Title: Sus scrofa UCHL1 Ubiquitin carboxyl-terminal hydrolase isozyme L1 [Q6SEG5]

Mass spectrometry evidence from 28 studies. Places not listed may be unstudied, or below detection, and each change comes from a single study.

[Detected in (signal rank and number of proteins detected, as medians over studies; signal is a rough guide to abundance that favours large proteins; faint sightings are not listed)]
• adenohypophysis — no. 29 of 2600 (1 study)
• cerebral cortex — no. 5 of 44 (1 study)
• caudate nucleus — no. 56 of 5100 (1 study)
• cerebral cortex — no. 59 of 4600 (1 study)
• muscle satellite cells — no. 99 of 2700 (1 study)
• retina — no. 58 of 630 (2 studies, 57 to 59)
• WSL cells — no. 160 of 3300 (2 studies, 130 to 190)
• WSL-R cells — no. 160 of 390 (1 study)
• granulosa cells — no. 640 of 3700 (2 studies, 360 to 930)
• heart — no. 640 of 2400 (1 study)
• sperm — no. 800 of 1800 (1 study)
• skeletal muscle — no. 1100 of 2600 (2 studies, 900 to 1300)
• jejunum (Sus scrofa domesticus with Porcine epidemic diarrhea virus) — no. 870 of 1300 (1 study)
• pancreatic ductal organoids — no. 2300 of 8300 (1 study)
• right atrium — no. 1800 of 5200 (1 study)
• pancreas — no. 2100 of 6500 (2 studies, 1500 to 2700)
• airway leukocytes — no. 1300 of 2400 (1 study)
• heart left ventricle — no. 1600 of 3500 (1 study)
• left atrium — no. 2000 of 5200 (1 study)
• anterior pituitary cells — no. 2500 of 6400 (1 study)
• longissimus dorsi muscle — no. 2300 of 5100 (1 study)
• endometrium — no. 2400 of 5100 (1 study)
• right ventricle — no. 2800 of 5000 (1 study)
• left ventricle — no. 3100 of 5000 (1 study)
• lung — no. 4200 of 6100 (1 study)

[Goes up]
• 240 days vs 60 days of age [backfat of Ningxiang barrow pigs]: 1.7× (n=3)
• 360 days vs 60 days of age [backfat of Ningxiang barrow pigs]: 2× (n=3)
• PEDV infection vs uninfected control [jejunum of 7-day-old piglets]: quantified only in PEDV (n=7)
• differentiated vs proliferating, DMD [satellite cells isolated from skeletal muscle of 3-day-old pigs and expanded in culture]: 1.8× (n=4)
• DMD exon 52 deletion vs wild type, younger than 1 week [skeletal muscle of domestic pigs]: quantified only in DMD <1 week (n=4)
• Duchenne muscular dystrophy model (DMD exon 52 deletion) vs wild type [skeletal muscle (tibialis cranialis) of 3.5-month-old pigs]: 4.5× (n=3)